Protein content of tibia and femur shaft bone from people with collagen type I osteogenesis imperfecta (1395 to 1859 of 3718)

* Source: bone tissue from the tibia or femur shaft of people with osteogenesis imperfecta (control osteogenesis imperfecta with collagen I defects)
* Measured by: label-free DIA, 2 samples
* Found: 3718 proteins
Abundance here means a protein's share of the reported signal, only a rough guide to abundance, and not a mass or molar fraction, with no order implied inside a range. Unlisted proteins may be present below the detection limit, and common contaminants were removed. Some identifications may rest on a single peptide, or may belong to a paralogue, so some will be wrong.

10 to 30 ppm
gene	protein
AARS1	Alanine--tRNA ligase, cytoplasmic
ADH5	Alcohol dehydrogenase class-3
AKR1C3	Aldo-keto reductase family 1 member C3
ARL8B	ADP-ribosylation factor-like protein 8B
C1QBP	Complement component 1 Q subcomponent-binding protein, mitochondrial
CHL1	Neural cell adhesion molecule L1-like protein
CNP	2',3'-cyclic-nucleotide 3'-phosphodiesterase
COX7C	Cytochrome c oxidase subunit 7C, mitochondrial
CRABP2	Cellular retinoic acid-binding protein 2
CRK	Adapter molecule crk
DBNL	Drebrin-like protein
DES	Desmin
DTD1	D-aminoacyl-tRNA deacylase 1
EBP	3-beta-hydroxysteroid-Delta(8),Delta(7)-isomerase
EIF3K	Eukaryotic translation initiation factor 3 subunit K
EIF4G1	Eukaryotic translation initiation factor 4 gamma 1
ELMO1	Engulfment and cell motility protein 1
FKBP7	Peptidyl-prolyl cis-trans isomerase FKBP7
FUBP3	Far upstream element-binding protein 3
GBE1	1,4-alpha-glucan-branching enzyme
GNG12	Guanine nucleotide-binding protein G(I)/G(S)/G(O) subunit gamma-12
HARS1	Histidine--tRNA ligase, cytoplasmic
HIBADH	3-hydroxyisobutyrate dehydrogenase, mitochondrial
HINT2	Adenosine 5'-monophosphoramidase HINT2
IFITM5	Interferon-induced transmembrane protein 5
ILK	Scaffold protein ILK
KSR1	Kinase suppressor of Ras 1
MTCH2	Mitochondrial carrier homolog 2
MYLK	Myosin light chain kinase, smooth muscle
NDRG1	Protein NDRG1
NDUFS8	NADH dehydrogenase [ubiquinone] iron-sulfur protein 8, mitochondrial
NIBAN2	Protein Niban 2
NUDT4	Diphosphoinositol polyphosphate phosphohydrolase 2
PABPN1	Polyadenylate-binding protein 2
PGM2	Phosphopentomutase
PODXL	Podocalyxin
PSG1	Pregnancy-specific beta-1-glycoprotein 1
PSMA1	Proteasome subunit alpha type-1
PSMB7	Proteasome subunit beta type-7
PSMC4	26S proteasome regulatory subunit 6B
PSME2	Proteasome activator complex subunit 2
QDPR	Dihydropteridine reductase
RAP2B	Ras-related protein Rap-2b
RUFY2	RUN and FYVE domain-containing protein 2
SAMM50	Sorting and assembly machinery component 50 homolog
SCP2	Sterol carrier protein 2
SF3A1	Splicing factor 3A subunit 1
SF3A2	Splicing factor 3A subunit 2
SLC17A5	Sialin
SQOR	Sulfide:quinone oxidoreductase, mitochondrial
TIMM10	Mitochondrial import inner membrane translocase subunit Tim10
TM9SF3	Transmembrane 9 superfamily member 3
TMED4	Transmembrane emp24 domain-containing protein 4
TMEM263	Transmembrane protein 263
TUBB6	Tubulin beta-6 chain
TXNL1	Thioredoxin-like protein 1
UBQLN1	Ubiquilin-1
USO1	General vesicular transport factor p115
VWA5A	von Willebrand factor A domain-containing protein 5A

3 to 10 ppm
gene	protein
ABLIM1	Actin-binding LIM protein 1
ABRACL	Costars family protein ABRACL
ACO1	Cytoplasmic aconitate hydratase
ACSL3	Fatty acid CoA ligase Acsl3
ACTBL2	Beta-actin-like protein 2
ACTR1B	Beta-centractin
ACYP1	Acylphosphatase-1
ACYP2	Acylphosphatase-2
ADAMTS2	A disintegrin and metalloproteinase with thrombospondin motifs 2
ADD1	Alpha-adducin
ADD3	Gamma-adducin
ADIPOQ	Adiponectin
AFM	Afamin
AGK	Acylglycerol kinase, mitochondrial
AGO2	Protein argonaute-2
AHSP	Alpha-hemoglobin-stabilizing protein
AKT1	RAC-alpha serine/threonine-protein kinase
ALAD	Delta-aminolevulinic acid dehydratase
ALDH18A1	Delta-1-pyrroline-5-carboxylate synthase
ALDH1A1	Aldehyde dehydrogenase 1A1
ALYREF	THO complex subunit 4
AMPD2	AMP deaminase 2
ANK1	Ankyrin-1
ANP32A	Acidic leucine-rich nuclear phosphoprotein 32 family member A
ANP32B	Acidic leucine-rich nuclear phosphoprotein 32 family member B
ARHGEF1	Rho guanine nucleotide exchange factor 1
ASS1	Argininosuccinate synthase
ATL3	Atlastin-3
ATP1B1	Sodium/potassium-transporting ATPase subunit beta-1
ATP6V0D1	V-type proton ATPase subunit d 1
ATP6V1F	V-type proton ATPase subunit F
AZU1	Azurocidin
BAG2	BAG family molecular chaperone regulator 2
BCAM	Basal cell adhesion molecule
BIN1	Myc box-dependent-interacting protein 1
BLMH	Bleomycin hydrolase
BLVRA	Biliverdin reductase A
BRK1	Protein BRICK1
BTF3	Transcription factor BTF3
BUB3	Mitotic checkpoint protein BUB3
BZW1	eIF5-mimic protein 2
C2	Complement C2
C4BPB	C4b-binding protein beta chain
CACYBP	Calcyclin-binding protein
CAD	Multifunctional protein CAD
CBX3	Chromobox protein homolog 3
CCDC194	Coiled-coil domain-containing protein 194
CCDC80	Coiled-coil domain-containing protein 80
CCR1	C-C chemokine receptor type 1
CCT6B	T-complex protein 1 subunit zeta-2
CD14	Monocyte differentiation antigen CD14
CD200	OX-2 membrane glycoprotein
CD209	CD209 antigen
CD68	Macrosialin
CD93	Complement component C1q receptor
CDC37	Hsp90 co-chaperone Cdc37
CDH11	Cadherin-11
CDH5	Cadherin-5
CEMIP2	Cell surface hyaluronidase CEMIP2
CISD2	CDGSH iron-sulfur domain-containing protein 2
CLEC3A	C-type lectin domain family 3 member A
CMA1	Chymase
CNBP	CCHC-type zinc finger nucleic acid binding protein
CNN1	Calponin-1
COG2	Conserved oligomeric Golgi complex subunit 2
COLGALT1	Procollagen galactosyltransferase 1
COPS4	COP9 signalosome complex subunit 4
CORO1C	Coronin-1C
COX6C	Cytochrome c oxidase subunit 6C
CPB2	Carboxypeptidase B2
CPN2	Carboxypeptidase N subunit 2
CPVL	Probable serine carboxypeptidase CPVL
CPXM1	Probable carboxypeptidase X1
CRKL	Crk-like protein
CRP	C-reactive protein
CRYL1	Lambda-crystallin homolog
CTBP1	C-terminal-binding protein 1
CTNNB1	Catenin beta-1
CTSH	Pro-cathepsin H
CYFIP1	Cytoplasmic FMR1-interacting protein 1
CYP1B1	Cytochrome P450 1B1
CYRIB	CYFIP-related Rac1 interactor B
DCTN1	Dynactin subunit 1
DCTN3	Dynactin subunit 3
DCTN4	Dynactin subunit 4
DDB1	DNA damage-binding protein 1
DHX15	ATP-dependent RNA helicase DHX15
DNAJB11	DnaJ homolog subfamily B member 11
DNAJB9	DnaJ homolog subfamily B member 9
DNPEP	Aspartyl aminopeptidase
DTYMK	Thymidylate kinase
DUSP3	Dual specificity protein phosphatase 3
DYNLT1	Dynein light chain Tctex-type 1
ECI1	Enoyl-CoA delta isomerase 1, mitochondrial
ECI2	Enoyl-CoA delta isomerase 2
EEA1	Early endosome antigen 1
EEF1A2	Elongation factor 1-alpha 2
EFHD2	EF-hand domain-containing protein D2
EHD4	EH domain-containing protein 4
EIF2A	Eukaryotic translation initiation factor 2A
EIF2S1	Eukaryotic translation initiation factor 2 subunit 1
EIF3B	Eukaryotic translation initiation factor 3 subunit B
EIF3H	Eukaryotic translation initiation factor 3 subunit H
EIF3I	Eukaryotic translation initiation factor 3 subunit I
EIF4A3	Eukaryotic initiation factor 4A-III
EIF5	Eukaryotic translation initiation factor 5
EMD	Emerin
ENPP6	Glycerophosphocholine cholinephosphodiesterase ENPP6
EPB41L3	Band 4.1-like protein 3
ERC1	ELKS/Rab6-interacting/CAST family member 1
ERH	Enhancer of rudimentary homolog
ERLIN2	Erlin-2
ERO1A	ERO1-like protein alpha
ESYT1	Extended synaptotagmin-1
F11R	Junctional adhesion molecule A
FABP4	Fatty acid-binding protein, adipocyte
FAF2	FAS-associated factor 2
FAH	Fumarylacetoacetase
FAM114A1	Protein NOXP20
FAM3C	Protein FAM3C
FAM98B	Protein FAM98B
FASN	Fatty acid synthase
FBLN7	Fibulin-7
FBN2	Fibrillin-2
FCGR2B	Low affinity immunoglobulin gamma Fc region receptor II-b
FERMT3	Fermitin family homolog 3
FRZB	Secreted frizzled-related protein 3
FUCA1	Tissue alpha-L-fucosidase
FUNDC2	FUN14 domain-containing protein 2
FXYD1	Phospholemman
G6PD	Glucose-6-phosphate 1-dehydrogenase
GALK1	Galactokinase
GALNT5	Polypeptide N-acetylgalactosaminyltransferase 5
GARS1	Glycine--tRNA ligase
GART	Trifunctional purine biosynthetic protein adenosine-3
GATD1	Glutamine amidotransferase-like class 1 domain-containing protein 1
GCN1	Stalled ribosome sensor GCN1
GLT8D1	Glycosyltransferase 8 domain-containing protein 1
GLUL	Glutamine synthetase
GM2A	Ganglioside GM2 activator
GMPPB	Mannose-1-phosphate guanylyltransferase catalytic subunit beta
GNB4	Guanine nucleotide-binding protein subunit beta-4
GOLT1B	Vesicle transport protein GOT1B
GPD2	Glycerol-3-phosphate dehydrogenase, mitochondrial
GPRC5C	G-protein coupled receptor family C group 5 member C
GPS1	COP9 signalosome complex subunit 1
GPX8	Probable glutathione peroxidase 8
GRHPR	Glyoxylate reductase/hydroxypyruvate reductase
GSTM2	Glutathione S-transferase Mu 2
HLA-B	HLA class I histocompatibility antigen, B alpha chain
HNRNPUL1	Heterogeneous nuclear ribonucleoprotein U-like protein 1
HTRA2	Serine protease HTRA2, mitochondrial
IARS2	Isoleucine--tRNA ligase, mitochondrial
IDH3A	Isocitrate dehydrogenase [NAD] subunit alpha, mitochondrial
IFI16	Gamma-interferon-inducible protein 16
IFITM1	Interferon-induced transmembrane protein 1
IGHV1-2	Immunoglobulin heavy variable 1-2
IGHV3-38	Probable non-functional immunoglobulin heavy variable 3-38
IGLV7-43	Immunoglobulin lambda variable 7-43
IKBIP	Inhibitor of nuclear factor kappa-B kinase-interacting protein
IMPA1	Inositol monophosphatase 1
IMPDH2	Inosine-5'-monophosphate dehydrogenase 2
IPO5	Importin-5
ISOC2	Isochorismatase domain-containing protein 2
IST1	IST1 homolog
ITGA11	Integrin alpha-11
ITGA8	Integrin alpha-8
ITGB2	Integrin beta-2
ITGB3	Integrin beta-3
IVD	Isovaleryl-CoA dehydrogenase, mitochondrial
JAM2	Junctional adhesion molecule B
JAM3	Junctional adhesion molecule C
JPT2	Jupiter microtubule associated homolog 2
KDELR3	ER lumen protein-retaining receptor 3
KIAA1217	Sickle tail protein homolog
KTN1	Kinectin
LARS1	Leucine--tRNA ligase, cytoplasmic
LIMA1	LIM domain and actin-binding protein 1
LIN7C	Protein lin-7 homolog C
LMF2	Lipase maturation factor 2
LRPPRC	Leucine-rich PPR motif-containing protein, mitochondrial
LRRC57	Leucine-rich repeat-containing protein 57
LSM4	U6 snRNA-associated Sm-like protein LSm4
LSM7	U6 snRNA-associated Sm-like protein LSm7
LTA4H	Leukotriene A-4 hydrolase
LYPLA1	Acyl-protein thioesterase 1
LYVE1	Lymphatic vessel endothelial hyaluronic acid receptor 1
MACROH2A2	Core histone macro-H2A.2
MAGT1	Dolichyl-diphosphooligosaccharide--protein glycosyltransferase subunit MAGT1
MAOA	Amine oxidase [flavin-containing] A
MAP1A	Microtubule-associated protein 1A
MAP4K4	Mitogen-activated protein kinase kinase kinase kinase 4
MAP7D1	MAP7 domain-containing protein 1
MAPK1	Mitogen-activated protein kinase 1
MAPRE2	Microtubule-associated protein RP/EB family member 2
MAT2A	S-adenosylmethionine synthase isoform type-2
MATN2	Matrilin-2
MBP	Myelin basic protein
MCTS1	Malignant T-cell-amplified sequence 1
ME1	NADP-dependent malic enzyme
MFSD10	Major facilitator superfamily domain-containing protein 10
MGLL	Monoglyceride lipase
MGST3	Glutathione S-transferase 3, mitochondrial
MLEC	Malectin
MMRN2	Multimerin-2
MNDA	Myeloid cell nuclear differentiation antigen
MPDU1	Mannose-P-dolichol utilization defect 1 protein
MRPL43	Large ribosomal subunit protein mL43
MRPL49	Large ribosomal subunit protein mL49
MSI2	RNA-binding protein Musashi homolog 2
MT-CO2	Cytochrome c oxidase subunit 2
MT-CO3	Cytochrome c oxidase subunit 3
MTHFD1	C-1-tetrahydrofolate synthase, cytoplasmic
MYO6	Unconventional myosin-VI
MYOT	Myotilin
NAGA	Alpha-N-acetylgalactosaminidase
NAP1L4	Nucleosome assembly protein 1-like 4
NAPA	Alpha-soluble NSF attachment protein
NARS1	Asparagine--tRNA ligase, cytoplasmic
NAXD	ATP-dependent (S)-NAD(P)H-hydrate dehydratase
NCKAP1	Nck-associated protein 1
NCLN	BOS complex subunit NCLN
NDRG2	Protein NDRG2
NDUFA10	NADH dehydrogenase [ubiquinone] 1 alpha subcomplex subunit 10, mitochondrial
NDUFA5	NADH dehydrogenase [ubiquinone] 1 alpha subcomplex subunit 5
NDUFB8	NADH dehydrogenase [ubiquinone] 1 beta subcomplex subunit 8, mitochondrial
NDUFS2	NADH dehydrogenase [ubiquinone] iron-sulfur protein 2, mitochondrial
NEB	Nebulin
NECAP2	Adaptin ear-binding coat-associated protein 2
NOP56	Nucleolar protein 56
NOP58	Nucleolar protein 58
NPC1	NPC intracellular cholesterol transporter 1
NUDCD2	NudC domain-containing protein 2
NUDT5	ADP-sugar pyrophosphatase
OCIAD1	OCIA domain-containing protein 1
OLFML2B	Olfactomedin-like protein 2B
OTUB1	Ubiquitin thioesterase OTUB1
P3H3	Prolyl 3-hydroxylase 3
PAFAH1B1	Platelet-activating factor acetylhydrolase IB subunit beta
PAK2	Serine/threonine-protein kinase PAK 2
PALS2	Protein PALS2
PARVA	Alpha-parvin
PC	Pyruvate carboxylase, mitochondrial
PCBD2	Pterin-4-alpha-carbinolamine dehydratase 2
PCYOX1	Prenylcysteine oxidase 1
PDGFRB	Platelet-derived growth factor receptor beta
PFDN5	Prefoldin subunit 5
PFKM	ATP-dependent 6-phosphofructokinase, muscle type
PHEX	Phosphate-regulating neutral endopeptidase PHEX
PHF5A	PHD finger-like domain-containing protein 5A
PIN4	Peptidyl-prolyl cis-trans isomerase NIMA-interacting 4
PITPNA	Phosphatidylinositol transfer protein alpha isoform
PLAT	Tissue-type plasminogen activator
PLEKHA5	Pleckstrin homology domain-containing family A member 5
PLOD1	Procollagen-lysine,2-oxoglutarate 5-dioxygenase 1
PML	Protein PML
PNP	Purine nucleoside phosphorylase
POFUT1	GDP-fucose protein O-fucosyltransferase 1
POTEI	POTE ankyrin domain family member I
PPA2	Inorganic pyrophosphatase 2, mitochondrial
PPIC	Peptidyl-prolyl cis-trans isomerase C
PPP1R12A	Protein phosphatase 1 regulatory subunit 12A
PPP3CA	Protein phosphatase 3 catalytic subunit alpha
PPP3R1	Calcineurin subunit B type 1
PREB	Guanine nucleotide-exchange factor SEC12
PREP	Prolyl endopeptidase
PRKACA	cAMP-dependent protein kinase catalytic subunit alpha
PRKRA	Interferon-inducible double-stranded RNA-dependent protein kinase activator A
PRMT1	Protein arginine N-methyltransferase 1
PRNP	Major prion protein
PROCR	Endothelial protein C receptor
PRPF19	Pre-mRNA-processing factor 19
PRPF8	Pre-mRNA-processing-splicing factor 8
PRPH	Peripherin
PRRC2C	Protein PRRC2C
PSMA7	Proteasome subunit alpha type-7
PSMB10	Proteasome subunit beta type-10
PSMB4	Proteasome subunit beta type-4
PSMB5	Proteasome subunit beta type-5
PSMC3	26S proteasome regulatory subunit 6A
PSMC5	26S proteasome regulatory subunit 8
PSMC6	26S proteasome regulatory subunit 10B
PSMD1	26S proteasome non-ATPase regulatory subunit 1
PSMD13	26S proteasome non-ATPase regulatory subunit 13
PSMD2	26S proteasome non-ATPase regulatory subunit 2
PSMD7	26S proteasome non-ATPase regulatory subunit 7
PSMF1	Proteasome inhibitor PI31 subunit
PTGFRN	Prostaglandin F2 receptor negative regulator
PTK2	Focal adhesion kinase 1
PTPRC	Receptor-type tyrosine-protein phosphatase C
PXDN	Peroxidasin homolog
PYCARD	Apoptosis-associated speck-like protein containing a CARD
QARS1	Glutamine--tRNA ligase
RAB18	Ras-related protein Rab-18
RAB27B	Ras-related protein Rab-27B
RAB31	Ras-related protein Rab-31
RAB32	Ras-related protein Rab-32
RAB34	Ras-related protein Rab-34
RALGAPB	Ral GTPase-activating protein subunit beta
RANBP1	Ran-specific GTPase-activating protein
RBBP4	Histone-binding protein RBBP4
RBMS1	RNA-binding motif, single-stranded-interacting protein 1
RBX1	E3 ubiquitin-protein ligase RBX1
RCC2	Protein RCC2
RDX	Radixin
RECQL	ATP-dependent DNA helicase Q1
RETN	Resistin
RHEB	GTP-binding protein Rheb
RPA1	Replication protein A 70 kDa DNA-binding subunit
RPL19	Large ribosomal subunit protein eL19
RPL31	Large ribosomal subunit protein eL31
RPL36	Large ribosomal subunit protein eL36
RPS4Y1	Small ribosomal subunit protein eS4, Y isoform 1
RTRAF	RNA transcription, translation and transport factor protein
SBDS	Ribosome maturation protein SBDS
SCARF2	Scavenger receptor class F member 2
SCRN2	Secernin-2
SDC2	Syndecan-2
SDF2L1	Stromal cell-derived factor 2-like protein 1
SDK2	Protein sidekick-2
SEC24C	Protein transport protein Sec24C
SEC24D	Protein transport protein Sec24D
SEPTIN2	Septin-2
SEPTIN5	Septin-5
SERBP1	SERPINE1 mRNA-binding protein 1
SERPINA7	Thyroxine-binding globulin
SERPINB6	Serpin B6
SERPINE2	Glia-derived nexin
SF3B3	Splicing factor 3B subunit 3
SF3B5	Splicing factor 3B subunit 5
SGCD	Delta-sarcoglycan
SH3GL1	Endophilin-A2
SHBG	Sex hormone-binding globulin
SHMT2	Serine hydroxymethyltransferase, mitochondrial
SKP1	S-phase kinase-associated protein 1
SLC12A6	Solute carrier family 12 member 6
SLC25A10	Mitochondrial dicarboxylate carrier
SLC25A12	Electrogenic aspartate/glutamate antiporter SLC25A12, mitochondrial
SLC29A1	Equilibrative nucleoside transporter 1
SLC2A1	Solute carrier family 2, facilitated glucose transporter member 1
SLC35A4	SLC35A4 upstream open reading frame protein
SLC38A10	Solute carrier family 38 member 10
SLC44A2	Choline transporter-like protein 2
SMAD9	Mothers against decapentaplegic homolog 9
SNRNP40	U5 small nuclear ribonucleoprotein 40 kDa protein
SNRPA	U1 small nuclear ribonucleoprotein A
SNRPD1	Small nuclear ribonucleoprotein Sm D1
SNRPF	Small nuclear ribonucleoprotein F
SNX12	Sorting nexin-12
SNX18	Sorting nexin-18
SNX4	Sorting nexin-4
SNX6	Sorting nexin-6
SORBS3	Vinexin
SPAG9	C-Jun-amino-terminal kinase-interacting protein 4
SPARCL1	SPARC-like protein 1
SPCS3	Signal peptidase complex subunit 3
SPPL2A	Signal peptide peptidase-like 2A
SPRYD7	SPRY domain-containing protein 7
SRP19	Signal recognition particle 19 kDa protein
SRP54	Signal recognition particle subunit SRP54
SRRM2	Serine/arginine repetitive matrix protein 2
SRSF1	Serine/arginine-rich splicing factor 1
STAB1	Stabilin-1
STEAP4	Metalloreductase STEAP4
STRBP	Spermatid perinuclear RNA-binding protein
STT3B	Dolichyl-diphosphooligosaccharide--protein glycosyltransferase subunit STT3B
STX5	Syntaxin-5
SUCLG2	Succinate--CoA ligase [GDP-forming] subunit beta, mitochondrial
TARDBP	TAR DNA-binding protein 43
TARS1	Threonine--tRNA ligase 1, cytoplasmic
TGFB1I1	Transforming growth factor beta-1-induced transcript 1 protein
TGOLN2	Trans-Golgi network integral membrane protein 2
THBS3	Thrombospondin-3
TIMM8B	Mitochondrial import inner membrane translocase subunit Tim8 B
TM9SF2	Transmembrane 9 superfamily member 2
TMED2	Transmembrane emp24 domain-containing protein 2
TMEM214	Transmembrane protein 214
TMOD3	Tropomodulin-3
TMT1A	Thiol S-methyltransferase TMT1A
TMX4	Thioredoxin-related transmembrane protein 4
TNNC1	Troponin C, slow skeletal and cardiac muscles
TNPO1	Transportin-1
TNS1	Tensin-1
TOM1	Target of Myb1 membrane trafficking protein
TP53I11	Tumor protein p53-inducible protein 11
TRAPPC1	Trafficking protein particle complex subunit 1
TRIM25	E3 ubiquitin/ISG15 ligase TRIM25
TRIP6	Thyroid receptor-interacting protein 6
TUBB3	Tubulin beta-3 chain
U2AF1L5	Splicing factor U2AF 35 kDa subunit-like protein
UBA7	Ubiquitin-like modifier-activating enzyme 7
UBFD1	Ubiquitin domain-containing protein UBFD1
UBQLN4	Ubiquilin-4
UBXN1	UBX domain-containing protein 1
UMPS	Uridine 5'-monophosphate synthase
UQCR11	Cytochrome b-c1 complex subunit 10
USP5	Ubiquitin carboxyl-terminal hydrolase 5
VPS13C	Intermembrane lipid transfer protein VPS13C
VPS35	Vacuolar protein sorting-associated protein 35
VSIG4	V-set and immunoglobulin domain-containing protein 4
VWA1	von Willebrand factor A domain-containing protein 1
WASF2	Actin-binding protein WASF2
WASHC5	WASH complex subunit 5
WDR77	Methylosome protein WDR77
YARS1	Tyrosine--tRNA ligase, cytoplasmic
YIF1A	Protein YIF1A